## Metabolites identified across pooled tissues of the tree Syzygium hancei

Tissues from Syzygium hancei, an evergreen tree of the myrtle family native to southern China and Southeast Asia, were profiled by liquid chromatography with tandem mass spectrometry. Compounds were named by matching their fragment spectra to reference libraries, with duplicate spectra from different tissues merged into one list. Many plants in this family accumulate hydrolysable tannins, which are built from gallic acid and release ellagic acid when broken down.

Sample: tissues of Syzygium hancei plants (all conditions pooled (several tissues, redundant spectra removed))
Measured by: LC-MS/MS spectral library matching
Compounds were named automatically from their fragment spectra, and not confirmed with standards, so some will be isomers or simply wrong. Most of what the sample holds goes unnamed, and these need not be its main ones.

3,4,5-Trimethoxyphenol
5'-Methylthioadenosine
Chebulic acid
Choline
Citric acid
Dehydroascorbic acid
Ellagic acid
Epigallocatechin
Fragransin B2
Gallic acid
Glutamic acid
Glutamine
Jasmonic acid
Loliolide
Methyl gallate
N-Acetylphenylalanine
Pantothenic acid
Phenylalanine
Phloretin
Phosphocholine
Pinocembrin
Proline
Pyrogallol
Quinic acid
Secoisolariciresinol
Syringaldehyde
Syringetin
Tartaric acid
Tetrahydroharman-3-carboxylic acid
Threonic acid
Tryptophan

Several identifications belong to the gallic acid family typical of tannin-rich Myrtaceae: gallic acid, methyl gallate, pyrogallol, ellagic acid and chebulic acid. Flavonoids such as epigallocatechin, pinocembrin and syringetin and the lignan secoisolariciresinol sit alongside primary metabolites including amino acids, citric acid and choline. Library matching without authentic standards gives tentative names, so individual entries should be treated with caution.